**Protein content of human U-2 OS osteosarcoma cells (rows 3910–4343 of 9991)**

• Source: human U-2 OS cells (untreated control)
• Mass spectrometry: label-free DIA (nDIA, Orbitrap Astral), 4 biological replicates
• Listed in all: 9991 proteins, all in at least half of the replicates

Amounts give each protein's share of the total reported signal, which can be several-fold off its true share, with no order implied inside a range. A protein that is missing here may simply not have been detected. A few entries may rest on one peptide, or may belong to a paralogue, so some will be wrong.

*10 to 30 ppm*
AASS; ABCB1; ABCC4; ABHD11; ACAP2; ACSF2; AKAP17A; AKAP9; AKTIP; ALDH3B1; ALG9; AMFR; ANAPC2; ANAPC4; ANAPC5; ANKLE2; ANKS1A; ANKZF1; ANO10; APIP; APOBEC3F; APOL2; ARAF; ARHGAP18; ARHGAP35; ARHGAP5; ARHGEF5; ARHGEF7; ARL6IP4.
ARVCF; ASCC2; ASF1B; ATAD2B; ATG5; ATP13A1; ATP5IF1; ATP7A; ATXN7L3B; BABAM1; BAIAP2L1; BCL7B; BICD1; BLOC1S1; BLTP3A; BORCS5; BRCC3; BRD1; BRD2; BTAF1; C1D; C1orf122; C1orf52; C2orf49; C9orf78; CA13; CADM3; CADPS; CAMK1D.
CAMSAP2; CAPN5; CCNC; CCNYL1; CDA; CDC40; CDK4; CENPS; CETN2; CHD7; CHMP2A; CHMP6; CHURC1; CKAP2; CLIP1; CLP1; CNOT11; COG5; COG7; COL6A1; COMMD5; COPRS; COQ9; CPT2; CRLF3; CSNK1D; CTCF; CTH; CTU1.
CTU2; CUL7; CUSTOS; CUTC; DCP1B; DGCR8; DHODH; DHX37; DIAPH2; DIS3L2; DNAJC17; DNMBP; DOCK6; DPP7; DYNC2H1; DYNLL2; EBAG9; EBP; EDIL3; EFR3A; EGFR; EGLN1; EHBP1; EI24; EIF2D; ELAVL2; ELMOD2; ELOA; ELOVL1.
ELOVL5; ELP6; EMC4; EP400; EPHB2; ERI1; FADD; FAM133A; FBXO3; FCF1; FDX1; FECH; FER1L4; FERMT1; FHIP2A; FKBP14; FMR1; FNBP1L; FNDC3A; FRMD6; FUT8; FYTTD1; GAN; GAS6; GBP3; GCC2; GDAP2; GGPS1; GINS1.
GOLGA3; GOLGA4; GOLM1; GOLM2; GOLPH3; GOSR1; GPALPP1; GPC6; GRN; GTF2E2; GTPBP10; GUSB; H2AX; HAUS5; HEMK2; HERC2; HIKESHI; HMOX1; HOMER3; HS2ST1; IAH1; IFT27; INCENP; INTS1; IRS1; ISOC2; ITGB4; ITPK1; ITSN2.
JAM3; KANK2; KAT7; KATNA1; KBTBD7; KCNAB2; KCT2; KDSR; KEAP1; KHDRBS3; KIF20A; KIF21A; KIF3B; KIN; KMT2B; KRI1; LAMB2; LCMT1; LDLR; LGMN; LIPA; LOXL2; LOXL4; LRRC8C; LRSAM1; LSM5; LYPLAL1; LYSMD2; MAN1B1.
MAOB; MAP1A; MAP2; MAP2K4; MAP3K4; MAPK8; MAPRE2; MARK2; MAU2; MCCC1; MED12; MED30; METTL1; MGA; MICAL2; MOB2; MPRIP; MRC2; MRPL33; MRTFA; MRTFB; MSRA; MTHFR; MTHFSD; MTMR6; MYO5A; MYO9A; MYO9B; NAA35.
NAB2; NBAS; NCKIPSD; NDUFA3; NDUFB1; NDUFB8; NEXN; NFATC2IP; NLRP10; NME2P1; NPC1; NSMCE3; NSUN4; NT5C3A; NUDT11; NUDT16L1; NUDT19; OCRL; OPA3; ORC3; OS9; PACS1; PAK1IP1; PARD6G; PARG; PARP2; PCYT1B; PDP1; PFKFB4.
PGGT1B; PHC3; PHF2; PHF3; PHF8; PHIP; PHKG2; PHRF1; PIP5K1A; PITPNA; PKN1; PLEKHG3; PMS2; POGLUT1; POGLUT2; POLA2; POLR2M; POLR3A; POLRMT; POM121C; POMP; POP5; PPFIA1; PPIL2; PPP1R2; PPP2R5A; PPP4R2; PPP6R1; PRKAG2.
PRKCA; PRMT3; PRRC2B; PTAR1; PTPMT1; PUM2; RAB12; RAB33B; RAB4B; RAB9A; RABGAP1; RABL3; RANBP10; RBM15B; REV3L; RFK; RGS10; RHBDD2; RNASEH2B; RNF114; RPP40; RRAGD; RRM2B; RRP7A; RRP8; RSL24D1; RSRC1; RSRC2; RTN1.
SAC3D1; SACS; SAP30; SASS6; SCAF11; SCARF2; SDAD1; SDSL; SEC13; SEC14L2; SENP3; SETD3; SH3GL2; SIPA1; SLC16A3; SLC39A14; SLC44A1; SMAD3; SMAP2; SMARCA2; SMARCAD1; SMARCD1; SMCR8; SMG1; SMN1; SNCA; SNX7; SORT1; SOWAHC.
SPECC1L; STARD3NL; STAT6; STOM; STX16; STX4; STX6; SUDS3; SUZ12; SYVN1; TACC3; TAMM41; TAP2; TARS2; TASOR; TBC1D17; TBC1D2; TBC1D22A; TBC1D9B; TCEAL4; TCP11L1; TDRD15; TEX264; TGFB1I1; TGS1; THEM6; THNSL1; TIMM17B; TLE1.
TM9SF1; TMEM14C; TMEM230; TMEM245; TPMT; TRAPPC13; TRAPPC5; TRIM16; TRIM22; TRIM26; TRIM32; TRIM56; TRUB1; TTC27; TTI1; TTI2; TTK; TUSC2; UACA; UBAC1; UBE2Q2; UBE2S; UBL7; UBR1; UPF3B; UPP1; USP13; UTP6; VARS2.
VIRMA; VPS11; VPS37A; VPS52; WASHC2A; WDR45B; WDR6; WLS; WRNIP1; XPC; XPNPEP3; YIPF3; YTHDC2; YTHDF1; ZC3H13; ZC3H7A; ZDHHC5; ZFPL1; ZMIZ2; ZMYM2; ZMYM4; ZNF148; ZNF22; ZNF384; ZNF609; ZNF706; ZNG1A; ZNHIT2.